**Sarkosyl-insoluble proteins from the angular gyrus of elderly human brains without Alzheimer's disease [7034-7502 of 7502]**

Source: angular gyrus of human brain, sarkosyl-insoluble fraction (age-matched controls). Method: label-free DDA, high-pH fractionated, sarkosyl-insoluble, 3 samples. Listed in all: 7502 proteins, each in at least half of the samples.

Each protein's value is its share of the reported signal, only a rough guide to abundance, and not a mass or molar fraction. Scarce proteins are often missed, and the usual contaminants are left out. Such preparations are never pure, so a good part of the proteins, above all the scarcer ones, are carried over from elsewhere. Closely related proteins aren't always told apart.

• RANBP10  4.2 ppm, annotated in: cytoplasm and cytosol
• LRRC41  4.2 ppm
• ADH1C  4.2 ppm, annotated in: cytoplasm
• CLEC3B  4.2 ppm, annotated in: secreted
• FOXG1  4.2 ppm, annotated in: nucleus
• SPATA2L  4.2 ppm
• ACBD7  4.2 ppm
• STK38  4.2 ppm, annotated in: nucleus and cytoplasm
• CRADD  4.2 ppm, annotated in: cytoplasm and nucleus
• DDX39A  4.2 ppm, annotated in: nucleus and cytoplasm
• RNF146  4.2 ppm, annotated in: cytoplasm and cytosol
• OLFML2A  4.2 ppm, annotated in: secreted
• TLCD3B  4.1 ppm, annotated in: Golgi and endoplasmic reticulum
• TUBB8B  4.1 ppm, annotated in: cytoplasm and cytoskeleton
• NEK6  4.1 ppm, annotated in: cytoplasm and nucleus
• IFIT2  4.1 ppm, annotated in: cytoplasm and endoplasmic reticulum
• CCSAP  4.1 ppm, seen in 2 of 3, annotated in: cytoplasm and cytoskeleton
• CBLN1  4.1 ppm, annotated in: secreted and postsynaptic cell membrane
• NLE1  4.1 ppm, annotated in: nucleus and nucleolus
• RCBTB1  4.1 ppm, seen in 2 of 3, annotated in: nucleus
• KAT8  4.1 ppm, annotated in: nucleus and chromosome
• DUS3L  4.1 ppm
• HHIP  4 ppm, seen in 2 of 3, annotated in: cell membrane and secreted
• MYH3  4 ppm, annotated in: cytoplasm and myofibril
• RGS19  4 ppm, annotated in: membrane
• TRAK2  4 ppm, annotated in: cytoplasm and early endosome
• ACTG1  4 ppm, annotated in: cytoplasm and cytoskeleton
• PCDH12  4 ppm, seen in 2 of 3, annotated in: cell membrane and cell junction
• KCNJ2  4 ppm, annotated in: cell membrane and sarcolemma
• TMEM143  4 ppm, annotated in: membrane
• MRPS6  4 ppm, annotated in: mitochondrion
• MTNAP1  4 ppm, annotated in: mitochondrion
• UBE2D2  4 ppm
• ABCC1  3.9 ppm, annotated in: cell membrane and basolateral cell membrane
• SCLT1  3.9 ppm, annotated in: cytoplasm and cytoskeleton
• FASTKD2  3.9 ppm, annotated in: mitochondrion
• GOLGA6L2  3.9 ppm
• RPS4Y1  3.9 ppm, seen in 2 of 3
• COL11A2  3.9 ppm, annotated in: secreted and extracellular space
• GTF2E1  3.9 ppm, annotated in: nucleus
• SNX19  3.9 ppm, annotated in: early endosome membrane and cytoplasmic vesicle membrane
• VARS2  3.9 ppm, annotated in: mitochondrion
• ANGPT4  3.9 ppm, annotated in: secreted
• NSA2  3.8 ppm, annotated in: nucleus and nucleolus
• DVL2  3.8 ppm, annotated in: cell membrane and cytoplasm
• MGAT5  3.8 ppm, annotated in: Golgi and secreted
• CHD6  3.8 ppm, seen in 2 of 3, annotated in: nucleus and nucleoplasm
• STRIP2  3.8 ppm, seen in 2 of 3, annotated in: cytoplasm
• ALDH1A3  3.8 ppm, seen in 2 of 3, annotated in: cytoplasm
• BARGIN  3.8 ppm, annotated in: cell membrane and cytoplasm
• BRD2  3.8 ppm, annotated in: nucleus and chromosome
• RNASEL  3.8 ppm, seen in 2 of 3, annotated in: cytoplasm and mitochondrion
• CCDC138  3.8 ppm
• MIEF2  3.8 ppm, annotated in: mitochondrion
• SOS2  3.7 ppm
• DDX47  3.7 ppm, annotated in: nucleus and nucleolus
• HAT1  3.7 ppm, seen in 2 of 3, annotated in: nucleus and mitochondrion
• DNASE1L1  3.7 ppm, annotated in: endoplasmic reticulum
• PSME1  3.7 ppm
• MTPN  3.7 ppm, annotated in: cytoplasm and nucleus
• DSCAM  3.7 ppm, annotated in: secreted and cell membrane
• TTBK2  3.7 ppm, seen in 2 of 3, annotated in: cell projection and cilium
• DPF1  3.7 ppm, annotated in: cytoplasm and nucleus
• KCTD4  3.7 ppm
• LSM7  3.7 ppm, annotated in: nucleus
• YJU2B  3.7 ppm, annotated in: nucleus
• PCMTD1  3.7 ppm, seen in 2 of 3, annotated in: cytoplasm and membrane
• TAF7  3.7 ppm, annotated in: nucleus
• ARMH3  3.7 ppm, annotated in: Golgi and cytoplasm
• SLC38A3  3.6 ppm, annotated in: cell membrane and basolateral cell membrane
• SRGAP1  3.6 ppm, seen in 2 of 3
• C2orf49  3.6 ppm, annotated in: nucleus
• TRIM5  3.6 ppm, annotated in: cytoplasm and nucleus
• DCUN1D2  3.6 ppm, annotated in: cytoplasm and nucleus
• GIMAP5  3.6 ppm, annotated in: lysosome and endosome
• C1QL2  3.6 ppm, annotated in: secreted
• RP9  3.6 ppm, annotated in: nucleus
• TNIP1  3.6 ppm, annotated in: cytoplasm and nucleus
• SUZ12  3.6 ppm, annotated in: nucleus
• CDC42EP2  3.6 ppm, annotated in: endomembrane system and cytoplasm
• KDR  3.6 ppm, annotated in: cell junction and endoplasmic reticulum
• CAPS  3.5 ppm, annotated in: cytoplasm
• IFT172  3.5 ppm, annotated in: cell projection and cilium
• FBXW9  3.5 ppm, seen in 2 of 3
• BLOC1S3  3.5 ppm, seen in 2 of 3, annotated in: cytoplasm
• MAPK9  3.5 ppm, annotated in: cytoplasm and nucleus
• SNUPN  3.5 ppm, annotated in: nucleus and cytoplasm
• SCG5  3.5 ppm, annotated in: secreted
• PCID2  3.5 ppm, annotated in: cytoplasm and nucleus
• ABCA7  3.5 ppm, seen in 2 of 3, annotated in: cell membrane and Golgi
• AKTIP  3.5 ppm, seen in 2 of 3, annotated in: cytoplasm and cell membrane
• GTF2H1  3.5 ppm, annotated in: nucleus
• SH3RF3  3.5 ppm
• TRAPPC2  3.5 ppm, seen in 2 of 3, annotated in: cytoplasm and perinuclear region
• MAGT1  3.5 ppm, annotated in: cell membrane and endoplasmic reticulum
• ANAPC4  3.5 ppm, annotated in: nucleus
• CLN8  3.5 ppm, annotated in: endoplasmic reticulum
• RNF113A  3.5 ppm, seen in 2 of 3, annotated in: nucleus
• TMEM63C  3.5 ppm, annotated in: endoplasmic reticulum and cell membrane
• EFEMP2  3.5 ppm, seen in 2 of 3, annotated in: secreted and extracellular space
• MPZL1  3.5 ppm, seen in 2 of 3, annotated in: membrane
• LRRC75A  3.5 ppm, seen in 2 of 3
• CD14  3.4 ppm, annotated in: cell membrane and secreted
• TMEM68  3.4 ppm, annotated in: endoplasmic reticulum
• CGAS  3.4 ppm, annotated in: nucleus and chromosome
• TSPYL2  3.4 ppm, annotated in: nucleus and cytoplasm
• RHPN1  3.4 ppm
• CD276  3.4 ppm, annotated in: membrane
• DPT  3.4 ppm, annotated in: secreted and extracellular space
• MAEA  3.4 ppm, annotated in: cytoplasm and nucleus
• PPWD1  3.4 ppm, annotated in: nucleus
• NRDE2  3.4 ppm, seen in 2 of 3, annotated in: nucleus and nucleolus
• ABCG4  3.4 ppm, annotated in: cell membrane and cytoplasmic vesicle membrane
• NYNRIN  3.4 ppm, annotated in: membrane
• S100A16  3.4 ppm, seen in 2 of 3, annotated in: nucleus and nucleolus
• SESN2  3.4 ppm, seen in 2 of 3, annotated in: cytoplasm
• NOCT  3.3 ppm, annotated in: cytoplasm and nucleus
• STARD9  3.3 ppm, annotated in: cytoplasm and cytoskeleton
• PDGFRL  3.3 ppm, annotated in: secreted
• DAB2  3.3 ppm, annotated in: cytoplasm and cytoplasmic vesicle
• LRRFIP1  3.3 ppm, annotated in: nucleus and cytoplasm
• MICOS10  3.3 ppm, annotated in: mitochondrion
• MUC19  3.2 ppm, annotated in: secreted
• MCAT  3.2 ppm, annotated in: mitochondrion
• FCN3  3.2 ppm, annotated in: secreted
• JADE2  3.2 ppm
• RBBP5  3.2 ppm, annotated in: nucleus
• IFNAR1  3.2 ppm, annotated in: cell membrane and late endosome
• RDH12  3.2 ppm, annotated in: endoplasmic reticulum
• PLCXD2  3.2 ppm, seen in 2 of 3, annotated in: nucleus
• PMS1  3.2 ppm, annotated in: nucleus
• SLC38A2  3.2 ppm, annotated in: cell membrane
• SAMD1  3.2 ppm, seen in 2 of 3, annotated in: nucleus and chromosome
• STK17A  3.2 ppm, annotated in: nucleus
• GIMAP8  3.1 ppm, annotated in: endoplasmic reticulum and Golgi
• PAPOLA  3.1 ppm, annotated in: cytoplasm and nucleus
• SLC7A3  3.1 ppm, annotated in: cell membrane
• MAP3K11  3.1 ppm, annotated in: cytoplasm and cytoskeleton
• TULP4  3.1 ppm, annotated in: cytoplasm
• CSTF2  3.1 ppm, seen in 2 of 3, annotated in: nucleus
• ARHGAP29  3.1 ppm
• CBX1  3.1 ppm, annotated in: nucleus
• KDM4A  3.1 ppm, seen in 2 of 3, annotated in: nucleus
• PHACTR3  3 ppm, seen in 2 of 3, annotated in: nucleus
• SH3RF2  3 ppm, annotated in: nucleus
• TMEM98  3 ppm, seen in 2 of 3, annotated in: cell membrane and secreted
• NAV2  3 ppm, annotated in: nucleus
• HEATR5A  3 ppm
• BSDC1  3 ppm, seen in 2 of 3
• WASF3  3 ppm, annotated in: cytoplasm and cytoskeleton
• MRPS24  3 ppm, annotated in: mitochondrion
• PCDHB15  3 ppm, annotated in: cell membrane
• CLEC16A  3 ppm, seen in 2 of 3, annotated in: endosome membrane and lysosome
• LMO3  3 ppm
• HOMER3  3 ppm, annotated in: cytoplasm and postsynaptic density
• MEX3C  3 ppm, annotated in: cytoplasm and nucleus
• RASD1  3 ppm, seen in 2 of 3, annotated in: cell membrane and cytoplasm
• EIF2D  3 ppm, annotated in: cytoplasm
• AGO4  3 ppm, seen in 2 of 3, annotated in: cytoplasm and p-body
• NLRP7  3 ppm, seen in 2 of 3
• ANKFN1  3 ppm
• S100A6  3 ppm, annotated in: nucleus and cytoplasm
• AADAT  3 ppm, annotated in: mitochondrion
• FCN1  3 ppm, annotated in: secreted and cell membrane
• PRF1  3 ppm, seen in 2 of 3, annotated in: cytolytic granule and secreted
• COL9A1  3 ppm, seen in 2 of 3, annotated in: secreted and extracellular space
• PHTF1  2.9 ppm, annotated in: endoplasmic reticulum and Golgi
• HAPLN3  2.9 ppm, annotated in: secreted and extracellular space
• CYBA  2.9 ppm, seen in 2 of 3, annotated in: cell membrane
• SH3TC1  2.9 ppm
• PIBF1  2.9 ppm, annotated in: cytoplasm and cytoskeleton
• PRPF38A  2.9 ppm, annotated in: nucleus
• PIP5KL1  2.9 ppm, annotated in: cytoplasm and membrane
• SIX5  2.9 ppm, annotated in: cytoplasm and nucleus
• TSPAN9  2.9 ppm, seen in 2 of 3, annotated in: membrane
• TMEM14C  2.9 ppm, annotated in: mitochondrion
• SH2B2  2.9 ppm, annotated in: cytoplasm and cell membrane
• DPH2  2.9 ppm
• PPP4C  2.9 ppm, annotated in: cytoplasm and nucleus
• COL4A4  2.9 ppm, seen in 2 of 3, annotated in: secreted and extracellular space
• SPATS2  2.9 ppm, annotated in: cytoplasm
• MRPL28  2.9 ppm, annotated in: mitochondrion
• NELFB  2.9 ppm, annotated in: nucleus
• SPPL2B  2.9 ppm, annotated in: cell membrane and Golgi
• STMN2  2.9 ppm, seen in 2 of 3, annotated in: cytoplasm and perinuclear region
• SPATA33  2.9 ppm, annotated in: cytoplasm and cytosol
• NIPBL  2.8 ppm, annotated in: nucleus and chromosome
• TTC9  2.8 ppm
• FGFR4  2.8 ppm, annotated in: cell membrane and endosome
• DHX37  2.8 ppm, seen in 2 of 3, annotated in: nucleus and nucleolus
• GINS1  2.8 ppm, annotated in: nucleus and chromosome
• MAF1  2.8 ppm, seen in 2 of 3, annotated in: nucleus and cytoplasm
• ABCD1  2.8 ppm, annotated in: peroxisome and mitochondrion
• VSIG4  2.7 ppm, annotated in: membrane
• TRMT1  2.7 ppm, seen in 2 of 3, annotated in: mitochondrion and nucleus
• GLA  2.7 ppm, annotated in: lysosome
• CCSER1  2.7 ppm, seen in 2 of 3
• RBMS3  2.7 ppm, annotated in: cytoplasm
• LRRC1  2.7 ppm, annotated in: cytoplasm and membrane
• MOAP1  2.7 ppm, annotated in: cytoplasm and cytosol
• ZRANB2  2.7 ppm, annotated in: nucleus
• HLA-DQB1  2.7 ppm, annotated in: cell membrane and endoplasmic reticulum
• BBS9  2.7 ppm, annotated in: cytoplasm and cytoskeleton
• OTULIN  2.7 ppm, annotated in: cytoplasm
• CRISPLD1  2.7 ppm, annotated in: secreted
• RASEF  2.7 ppm, annotated in: cytoplasm and perinuclear region
• RWDD1  2.7 ppm
• NEDD4  2.7 ppm, annotated in: cytoplasm and nucleus
• AP4M1  2.6 ppm, seen in 2 of 3, annotated in: Golgi and early endosome
• GJC2  2.6 ppm, annotated in: cell membrane and cell junction
• NLGN1  2.6 ppm, annotated in: cell membrane and postsynaptic density
• PIAS2  2.6 ppm, annotated in: nucleus and pml body
• KCTD1  2.6 ppm, seen in 2 of 3, annotated in: nucleus
• SLC19A1  2.6 ppm, annotated in: cell membrane and apical cell membrane
• YME1L1  2.6 ppm, annotated in: mitochondrion
• PLA2G4A  2.6 ppm, annotated in: cytoplasm and Golgi
• PEX7  2.6 ppm, annotated in: cytoplasm and cytosol
• TAF3  2.6 ppm, annotated in: nucleus
• VSTM4  2.6 ppm, annotated in: secreted and cell membrane
• SLC16A7  2.6 ppm, annotated in: cell membrane and basolateral cell membrane
• PAQR4  2.6 ppm, seen in 2 of 3, annotated in: Golgi
• PCDHGB5  2.6 ppm, seen in 2 of 3, annotated in: cell membrane
• BORCS5  2.6 ppm, seen in 2 of 3, annotated in: lysosome
• MED13  2.6 ppm, annotated in: nucleus
• MYO16  2.6 ppm, seen in 2 of 3, annotated in: cytoplasm
• RSF1  2.6 ppm, annotated in: nucleus
• DDX52  2.6 ppm, seen in 2 of 3, annotated in: nucleus and nucleolus
• RABEPK  2.5 ppm, seen in 2 of 3, annotated in: cytoplasm and endosome membrane
• NCAPD3  2.5 ppm, annotated in: nucleus
• BMS1  2.5 ppm, annotated in: nucleus and nucleolus
• AHR  2.5 ppm, seen in 2 of 3, annotated in: cytoplasm and nucleus
• NPM3  2.5 ppm, annotated in: nucleus and nucleolus
• IDI1  2.5 ppm, seen in 2 of 3, annotated in: peroxisome
• RRM1  2.5 ppm, seen in 2 of 3, annotated in: cytoplasm
• ESAM  2.5 ppm, annotated in: cell junction and adherens junction
• NRIP2  2.5 ppm, seen in 2 of 3, annotated in: nucleus
• WNT7A  2.5 ppm, annotated in: secreted and extracellular space
• PABIR2  2.5 ppm, seen in 2 of 3
• CHD5  2.4 ppm, annotated in: nucleus and chromosome
• ZNF667  2.4 ppm, annotated in: nucleus
• MSMO1  2.4 ppm, seen in 2 of 3, annotated in: endoplasmic reticulum
• CBX4  2.4 ppm, seen in 2 of 3, annotated in: nucleus
• MFAP1  2.4 ppm, annotated in: nucleus
• NUP160  2.4 ppm, annotated in: nucleus and nuclear pore complex
• L3MBTL2  2.4 ppm, seen in 2 of 3, annotated in: nucleus
• TLR3  2.4 ppm, annotated in: endoplasmic reticulum and endosome membrane
• WDR55  2.4 ppm, annotated in: nucleus and nucleolus
• RPP25L  2.4 ppm, annotated in: nucleus
• CAMTA2  2.4 ppm, seen in 2 of 3, annotated in: nucleus
• PCDHAC1  2.3 ppm, annotated in: cell membrane
• SURF2  2.3 ppm
• CTR9  2.3 ppm, annotated in: nucleus
• ADGRV1  2.3 ppm, seen in 2 of 3, annotated in: cell membrane and cell projection
• HKDC1  2.3 ppm, annotated in: cytoplasm and mitochondrion
• DNAH9  2.3 ppm, annotated in: cytoplasm and cytoskeleton
• DYNC2I1  2.3 ppm, annotated in: cell projection and cilium
• MAP3K2  2.3 ppm, annotated in: cytoplasm and nucleus
• KIAA0825  2.2 ppm
• ANKRD18B  2.2 ppm
• INPP5B  2.2 ppm, seen in 2 of 3, annotated in: cytoplasm and cytosol
• TLK1  2.2 ppm, annotated in: nucleus
• XPO5  2.2 ppm, annotated in: nucleus and cytoplasm
• ZNF579  2.2 ppm, seen in 2 of 3, annotated in: nucleus
• CNOT3  2.2 ppm, annotated in: cytoplasm and nucleus
• RCL1  2.2 ppm, annotated in: nucleus and nucleolus
• NXPH3  2.2 ppm, annotated in: secreted
• CHRM4  2.2 ppm, seen in 2 of 3, annotated in: cell membrane and postsynaptic cell membrane
• SULF2  2.2 ppm, seen in 2 of 3, annotated in: endoplasmic reticulum and Golgi
• ARID5A  2.2 ppm, seen in 2 of 3, annotated in: nucleus
• ERG  2.2 ppm, seen in 2 of 3, annotated in: nucleus and cytoplasm
• F8  2.2 ppm, annotated in: secreted and extracellular space
• SMAD5  2.2 ppm, seen in 2 of 3, annotated in: cytoplasm and nucleus
• ERC1  2.2 ppm, seen in 2 of 3, annotated in: cytoplasm and cytoskeleton
• ANP32B  2.2 ppm, annotated in: nucleus and cytoplasm
• KRT7  2.2 ppm, seen in 2 of 3, annotated in: cytoplasm
• GPNMB  2.1 ppm, annotated in: cell membrane and melanosome membrane
• NCF4  2.1 ppm, annotated in: cytoplasm and cytosol
• CCDC68  2.1 ppm, annotated in: cytoplasm and cytoskeleton
• CETN2  2.1 ppm, annotated in: cytoplasm and cytoskeleton
• TAF5  2.1 ppm, annotated in: nucleus
• FZD7  2.1 ppm, annotated in: cell membrane and endosome membrane
• KLHDC7A  2.1 ppm, seen in 2 of 3, annotated in: membrane
• ZER1  2.1 ppm
• ITIH1  2.1 ppm, seen in 2 of 3, annotated in: secreted
• PCDH15  2.1 ppm, seen in 2 of 3, annotated in: cell membrane and secreted
• FAM161B  2 ppm
• ZFPM2  2 ppm, seen in 2 of 3, annotated in: nucleus
• FREM3  2 ppm, annotated in: secreted and extracellular space
• FHIP2B  2 ppm, seen in 2 of 3
• KCMF1  2 ppm, annotated in: cytoplasm and late endosome
• USP6NL  2 ppm, seen in 2 of 3, annotated in: Golgi and cytoplasmic vesicle
• PSME2  2 ppm
• CTSC  2 ppm, annotated in: lysosome
• LCN2  2 ppm, seen in 2 of 3, annotated in: secreted and cytoplasmic granule lumen
• GSTM5  2 ppm, annotated in: cytoplasm
• COL15A1  2 ppm, annotated in: secreted and extracellular space
• NAT1  2 ppm, seen in 2 of 3, annotated in: cytoplasm
• ZNF506  2 ppm, annotated in: nucleus
• MAN1C1  2 ppm, annotated in: Golgi
• CYSTM1  2 ppm, seen in 2 of 3, annotated in: membrane
• PIGG  2 ppm, annotated in: endoplasmic reticulum
• UTP18  2 ppm, annotated in: nucleus and nucleolus
• ZNF609  1.9 ppm, seen in 2 of 3, annotated in: nucleus
• RBP7  1.9 ppm, seen in 2 of 3, annotated in: cytoplasm
• DHX40  1.9 ppm
• QNG1  1.9 ppm
• TMEM222  1.9 ppm, annotated in: membrane and cell projection
• RAPGEF6  1.9 ppm, seen in 2 of 3, annotated in: cytoplasm and cell membrane
• SENP7  1.8 ppm, annotated in: cytoplasm
• PRPF40B  1.8 ppm, annotated in: nucleus
• HSPB2  1.8 ppm, annotated in: cytoplasm and nucleus
• TATDN1  1.8 ppm, annotated in: nucleus
• MMP19  1.8 ppm, annotated in: secreted and extracellular space
• MAP3K9  1.8 ppm, seen in 2 of 3
• SLC29A1  1.8 ppm, annotated in: basolateral cell membrane and apical cell membrane
• MEX3D  1.8 ppm, annotated in: cytoplasm and nucleus
• IGHV3-53  1.8 ppm, seen in 2 of 3, annotated in: secreted and cell membrane
• SAP130  1.8 ppm, annotated in: nucleus
• IGKV3D-20  1.8 ppm, seen in 2 of 3, annotated in: secreted and cell membrane
• RARS2  1.8 ppm, annotated in: mitochondrion
• DOLK  1.8 ppm, seen in 2 of 3, annotated in: endoplasmic reticulum
• SNF8  1.8 ppm, annotated in: cytoplasm and endosome membrane
• NAAA  1.8 ppm, annotated in: lysosome and membrane
• SNX7  1.8 ppm, annotated in: early endosome membrane
• FEN1  1.8 ppm, annotated in: nucleus and nucleolus
• EIF1AD  1.7 ppm, seen in 2 of 3, annotated in: nucleus
• NEDD9  1.7 ppm, seen in 2 of 3, annotated in: cytoplasm and cell cortex
• DNAJB9  1.7 ppm, annotated in: endoplasmic reticulum
• SPTBN5  1.7 ppm, annotated in: cytoplasm and cytoskeleton
• TNFRSF6B  1.7 ppm, seen in 2 of 3, annotated in: secreted
• KIF26A  1.7 ppm, seen in 2 of 3, annotated in: cytoplasm and cytoskeleton
• RIOK3  1.7 ppm, annotated in: cytoplasm
• SHQ1  1.7 ppm, seen in 2 of 3, annotated in: cytoplasm and cytosol
• AKR7L  1.7 ppm, seen in 2 of 3
• ZFYVE28  1.7 ppm, seen in 2 of 3, annotated in: cytoplasm and cytosol
• STX2  1.7 ppm, annotated in: membrane
• PTAR1  1.7 ppm
• MYO1F  1.7 ppm, seen in 2 of 3
• GTF3C2  1.7 ppm, annotated in: nucleus
• KATNA1  1.6 ppm, seen in 2 of 3, annotated in: cytoplasm and midbody
• SP9  1.6 ppm, seen in 2 of 3, annotated in: nucleus
• RRAGD  1.6 ppm, seen in 2 of 3, annotated in: cytoplasm and nucleus
• AKAP6  1.6 ppm, seen in 2 of 3, annotated in: sarcoplasmic reticulum and nucleus
• SDHAF2  1.6 ppm, annotated in: mitochondrion
• RPP30  1.6 ppm, annotated in: nucleus and nucleolus
• FGL2  1.6 ppm, seen in 2 of 3, annotated in: secreted
• COMMD4  1.6 ppm, annotated in: cytoplasm and nucleus
• OBSCN  1.6 ppm, seen in 2 of 3, annotated in: cytoplasm and myofibril
• PLCD4  1.5 ppm, annotated in: membrane and nucleus
• PRKCH  1.5 ppm, annotated in: cytoplasm
• LARP4  1.5 ppm, annotated in: cytoplasm and stress granule
• ADGRE5  1.5 ppm, seen in 2 of 3, annotated in: cell membrane and secreted
• KIAA0319  1.5 ppm, seen in 2 of 3, annotated in: cell membrane and early endosome membrane
• MTHFR  1.5 ppm, seen in 2 of 3
• XAB2  1.5 ppm, annotated in: nucleus
• CTNNA3  1.5 ppm, seen in 2 of 3, annotated in: cytoplasm and cytoskeleton
• SMAD9  1.5 ppm, seen in 2 of 3, annotated in: cytoplasm and nucleus
• PKMYT1  1.5 ppm, annotated in: endoplasmic reticulum and Golgi
• BTBD3  1.5 ppm, annotated in: cytoplasm and cytosol
• GGCT  1.5 ppm
• AQR  1.5 ppm, seen in 2 of 3, annotated in: nucleus and nucleoplasm
• BMP1  1.4 ppm, annotated in: Golgi and secreted
• TSPO  1.4 ppm, annotated in: mitochondrion
• SHC1  1.4 ppm, seen in 2 of 3, annotated in: cytoplasm and cell junction
• APAF1  1.4 ppm, annotated in: cytoplasm
• ADCK1  1.4 ppm, seen in 2 of 3, annotated in: mitochondrion
• DSCAML1  1.4 ppm, annotated in: cell membrane and synapse
• STAG1  1.4 ppm, annotated in: nucleus and chromosome
• HEBP2  1.4 ppm, annotated in: cytoplasm and mitochondrion
• MMP12  1.4 ppm, annotated in: secreted and extracellular space
• PAMR1  1.4 ppm, annotated in: secreted
• B3GAT2  1.4 ppm, annotated in: Golgi
• RMI1  1.3 ppm, seen in 2 of 3, annotated in: nucleus
• RFC3  1.3 ppm, annotated in: nucleus
• TSPAN14  1.3 ppm, annotated in: cell membrane
• BRD9  1.3 ppm, annotated in: nucleus
• HLA-E  1.3 ppm, seen in 2 of 3, annotated in: cell membrane and Golgi
• ZMYM6  1.3 ppm, annotated in: nucleus
• ARG1  1.3 ppm, seen in 2 of 3, annotated in: cytoplasm and cytoplasmic granule
• PPP2CB  1.3 ppm, seen in 2 of 3, annotated in: cytoplasm and nucleus
• ANKRD36  1.2 ppm, seen in 2 of 3
• DOT1L  1.2 ppm, annotated in: nucleus
• DOK5  1.2 ppm, seen in 2 of 3
• APLNR  1.2 ppm, annotated in: cell membrane
• MAN1A2  1.2 ppm, annotated in: Golgi
• IFT81  1.2 ppm, annotated in: cell projection and cilium
• SNX21  1.1 ppm, seen in 2 of 3, annotated in: cytoplasmic vesicle membrane and early endosome membrane
• GBP1  1.1 ppm, seen in 2 of 3, annotated in: cytoplasmic vesicle membrane and Golgi
• RIF1  1.1 ppm, seen in 2 of 3, annotated in: nucleus and chromosome
• CCDC90B  1.1 ppm, annotated in: mitochondrion
• NFATC2IP  1.1 ppm, seen in 2 of 3, annotated in: nucleus and cytoplasm
• SPEM3  1.1 ppm, seen in 2 of 3, annotated in: membrane
• MIX23  1.1 ppm, seen in 2 of 3
• IFT25  1.1 ppm, annotated in: cell projection and cilium
• POGLUT3  1.1 ppm, seen in 2 of 3, annotated in: endoplasmic reticulum
• N4BP2  1.1 ppm, seen in 2 of 3, annotated in: cytoplasm
• RNF169  1.1 ppm, seen in 2 of 3, annotated in: chromosome and nucleus
• WNT5B  1.1 ppm, annotated in: secreted and extracellular space
• ZDHHC8  1.1 ppm, annotated in: Golgi and mitochondrion
• OFD1  1.1 ppm, seen in 2 of 3, annotated in: cytoplasm and cytoskeleton
• EIF4E3  1.1 ppm
• ATP9B  1 ppm, seen in 2 of 3, annotated in: Golgi
• GOLPH3  1 ppm, annotated in: Golgi and mitochondrion
• CHML  1 ppm, annotated in: cytoplasm and cytosol
• PHKA1  1 ppm, annotated in: cell membrane
• PHKA2  1 ppm, seen in 2 of 3, annotated in: cell membrane
• LARP1B  0.99 ppm, seen in 2 of 3
• LIMK2  0.98 ppm, annotated in: cytoplasm and cytoskeleton
• MYCT1  0.97 ppm, seen in 2 of 3, annotated in: nucleus
• LRRC2  0.93 ppm, seen in 2 of 3
• CYP1B1  0.91 ppm, seen in 2 of 3, annotated in: endoplasmic reticulum and microsome membrane
• PPP1R11  0.9 ppm
• TMEM192  0.9 ppm, annotated in: lysosome and late endosome
• PYCARD  0.9 ppm, annotated in: cytoplasm and inflammasome
• MFHAS1  0.89 ppm, seen in 2 of 3, annotated in: cytoplasm
• CREB1  0.88 ppm, seen in 2 of 3, annotated in: nucleus
• KCNJ9  0.87 ppm, annotated in: membrane
• GTPBP8  0.87 ppm, seen in 2 of 3
• GFER  0.86 ppm, annotated in: mitochondrion and cytoplasm
• KIF2C  0.86 ppm, annotated in: cytoplasm and cytoskeleton
• MTMR4  0.85 ppm, seen in 2 of 3, annotated in: early endosome membrane and recycling endosome membrane
• CACNA1G  0.85 ppm, seen in 2 of 3, annotated in: cell membrane and cytoplasm
• CMTM5  0.85 ppm, seen in 2 of 3, annotated in: membrane
• ANAPC1  0.85 ppm, seen in 2 of 3
• SLCO2B1  0.84 ppm, seen in 2 of 3, annotated in: cell membrane and basal cell membrane
• PTPN2  0.79 ppm, seen in 2 of 3, annotated in: endoplasmic reticulum and nucleus
• SAMD14  0.79 ppm
• OCLN  0.78 ppm, annotated in: cell membrane and cell junction
• MT-CYB  0.77 ppm, seen in 2 of 3, annotated in: mitochondrion
• PTX3  0.77 ppm, seen in 2 of 3, annotated in: secreted
• RAVER2  0.75 ppm, seen in 2 of 3, annotated in: nucleus and cytoplasm
• ARSG  0.72 ppm, seen in 2 of 3, annotated in: lysosome
• DDX49  0.71 ppm, seen in 2 of 3, annotated in: nucleus and nucleolus
• FCN2  0.67 ppm, seen in 2 of 3, annotated in: secreted
• RSBN1  0.66 ppm, seen in 2 of 3, annotated in: nucleus
• TAF1B  0.66 ppm, annotated in: nucleus and nucleolus
• MRM3  0.64 ppm, seen in 2 of 3, annotated in: mitochondrion
• SEMA3E  0.63 ppm, seen in 2 of 3, annotated in: secreted
• KIF13A  0.63 ppm, seen in 2 of 3, annotated in: cytoplasm and cytoskeleton
• DNAH12  0.62 ppm, seen in 2 of 3, annotated in: cytoplasm and cytoskeleton
• PAN3  0.58 ppm, seen in 2 of 3, annotated in: cytoplasm and p-body
• POSTN  0.58 ppm, seen in 2 of 3, annotated in: Golgi and secreted
• UAP1  0.56 ppm, annotated in: cytoplasm and cytosol
• CCN3  0.52 ppm, seen in 2 of 3, annotated in: secreted and cytoplasm
• PCDHB8  0.52 ppm, annotated in: cell membrane
• MAK16  0.5 ppm, annotated in: nucleus and nucleolus
• KDM5D  0.49 ppm, seen in 2 of 3, annotated in: nucleus
• PDCD2  0.49 ppm, seen in 2 of 3, annotated in: nucleus
• HSPBP1  0.49 ppm, seen in 2 of 3
• RNASE4  0.47 ppm, seen in 2 of 3, annotated in: secreted
• STK40  0.46 ppm, seen in 2 of 3, annotated in: nucleus and cytoplasm
• VLDLR  0.41 ppm, seen in 2 of 3, annotated in: cell membrane and membrane
• STK3  0.41 ppm, seen in 2 of 3, annotated in: cytoplasm and nucleus
• PRSS12  0.4 ppm, seen in 2 of 3, annotated in: secreted
• GON4L  0.38 ppm, seen in 2 of 3, annotated in: nucleus
• IFT80  0.38 ppm, annotated in: cytoplasm and cytoskeleton
• TRO  0.37 ppm, seen in 2 of 3
• DYNLT4  0.36 ppm, seen in 2 of 3, annotated in: cell projection and cilium
• GTDC1  0.33 ppm, seen in 2 of 3, annotated in: cytoplasm and nucleus
• EPHA7  0.32 ppm, annotated in: cell membrane
• RELB  0.3 ppm, seen in 2 of 3, annotated in: nucleus and cytoplasm
• RNF25  0.3 ppm, seen in 2 of 3, annotated in: cytoplasm
• HSP90AA5P  0.29 ppm, seen in 2 of 3, annotated in: cytoplasm
• DDX10  0.28 ppm, seen in 2 of 3, annotated in: cytoplasm and nucleus
• SMYD2  0.25 ppm, seen in 2 of 3, annotated in: cytoplasm and cytosol
• PRKD3  0.2 ppm, annotated in: cytoplasm and membrane
• PUS10  0.18 ppm, seen in 2 of 3, annotated in: nucleus and cytoplasm
• GSTM4  0.17 ppm, seen in 2 of 3, annotated in: cytoplasm
• RHPN2P1  0.1 ppm, seen in 2 of 3